**Positive-mode lipid species in human HCT 116 colon carcinoma cells grown as a 2D monolayer**

HCT 116 is a human colorectal carcinoma cell line. Here it was grown as a conventional flat monolayer on plastic. Total lipids were extracted with methyl tert-butyl ether, methanol and water, then measured by reversed-phase liquid chromatography and mass spectrometry in positive ion mode, which favours choline- and neutral-lipid classes.

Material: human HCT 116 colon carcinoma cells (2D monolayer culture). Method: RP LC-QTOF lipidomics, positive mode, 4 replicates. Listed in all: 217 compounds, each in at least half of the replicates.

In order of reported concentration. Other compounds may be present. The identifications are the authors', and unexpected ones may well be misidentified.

PC 34:2; PC 34:1; PC 32:1; PC 36:2; PC O-32:1; PC 32:0; PC 36:1; PC 30:0; PC O-32:0; PC O-34:1; PC O-34:2; PC 36:3; PC 32:2; PC 33:1; PC O-30:0; PC 33:2; PC 31:1; PC O-36:2; PC O-32:2; PC O-34:0; PC O-30:1; PC 38:5; PC O-36:1; PC O-36:4; PC 31:0; PC O-36:3; PC O-38:5; PC 38:3.
PC 37:2; PC O-38:6; PC O-34:3; PC 30:1; PC O-36:5; SM 34:1;O2; DG O-39:2; PC O-38:4; DG O-37:2; PE 36:2; PC 40:7; DG 36:0; PC 40:6; PE P-34:1; PE 38:4; PC O-38:7; PC 44:1; PE O-36:5; PC 40:2; PC O-36:0; PC 33:0; PC 40:8; PC O-31:0; PC 36:0; PC 35:2; PC 35:5; PS 34:1; PC 42:1.
PC O-31:1; PC O-38:1; PE O-38:6; TG 52:2; PE 38:5; PC 40:4; PS 34:2; DG 36:2; PE O-38:5; TG 50:1; DG 51:8; DG 49:7; TG 50:2; PE O-37:4; PE O-39:4; PS 36:2; PE O-36:3; SM 42:2;O2; TG 48:1; DG 36:1; PE 36:4; SM 34:2;O2; DG 42:6; LPC 16:0; TG 52:1; SM 34:0;O2; TG 54:3; LPC 18:1.
TG 54:2; SM 42:1;2O; TG 52:3; Cer 34:1;O2; PE P-36:5; PE 38:2; PE O-36:2; Cer 42:1;O2; TG 48:0; SM 32:1;O2; PS 38:4; PE P-36:3; TG 48:2; SM 33:1;O2; TG 46:1; CAR 16:0; Cer 34:0;O2; PE 36:5; SM 42:3;2O; TG 46:0; TG 54:1; PE 35:2; PS 38:1; LPC 26:0; HexCer 42:0;O3; Cer 42:1;O3; PS 40:1; SM 40:1;2O.
TG 56:2; PS 42:1; Cer 42:2;O2; PE 35:1; LPE 18:1; TG 60:1; TG 58:2; PE P-36:2; HexCer 42:1;O3; PE O-32:1; TG 50:3; TG 52:0; HexCer 42:1;O2; TG 58:1; SM 40:2;O2; TG 44:0; TG 54:4; PE 42:1; PE P-34:0; PE O-38:7; TG 51:2; SM 36:1;O2; TG 56:1; CAR 18:0; TG 62:2; PE 34:0; TG 49:1; CAR 18:1.
PE 38:1; PE O-38:2; TG 53:2; TG 60:3; TG 58:3; TG 58:0; TG 46:2; TG 56:0; TG 51:1; TG 62:3; SM 36:2;O2; Cer 40:1;O2; NAE 28:2; TG 45:0; TG 47:0; SM 42:0;2O; PE 30:1; LPC 28:0; TG 53:3; CAR 14:0; TG 62:1; SM 38:1;O2; TG 44:1; SM 41:2;2O; SM 41:1;2O; TG 49:2; TG 47:1; TG 56:4.
CAR 16:1; TG 49:0; SM 32:0;O2; SM 35:1;O2; TG 60:0; TG 42:0; SM 40:0;2O; TG 53:1; TG 52:4; CE 34:1; SM 44:1;O2; TG 54:5; TG 56:5; TG 51:3; SM 32:2;O2; SM 44:2;2O; TG 64:2; TG 59:1; TG 54:6; TG 48:3; TG 57:2; TG 52:5; TG 47:2; TG 59:2; TG 64:3; HexCer 40:0;O2; TG 55:2; CAR 20:1.
TG 58:7; LPC 28:1; TG 61:2; TG 64:1; TG 54:7; TG 58:6; TG 66:2; TG 42:1; TG 58:4; TG 56:6; TG 57:3; NAE 19:0; TG 56:7; TG 60:8; TG 50:5; NAE 21:1; TG 46:3; CAR 24:0; CAR 22:0; CAR 24:1; SM 36:0;O2.

Phosphatidylcholines dominate the top of the list, led by species with 32 to 36 acyl carbons and one or two double bonds, alongside many ether-linked PC species.